Clostridioides difficile CD630_13920 (Endoribonuclease)

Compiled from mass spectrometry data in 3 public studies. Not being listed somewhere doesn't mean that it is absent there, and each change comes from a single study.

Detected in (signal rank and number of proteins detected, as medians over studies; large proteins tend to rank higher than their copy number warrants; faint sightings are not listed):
cultured cells  #350 of 1300 (2 studies, 340 to 370)
cultured cells (Clostridioides difficile with Agathobacter rectalis)  #1200 of 1700 (1 study)

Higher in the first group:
co-culture with Agathobacter rectalis vs mono-culture — Clostridioides difficile 630 grown anaerobically in mGAM medium — 2.5-fold (n=4)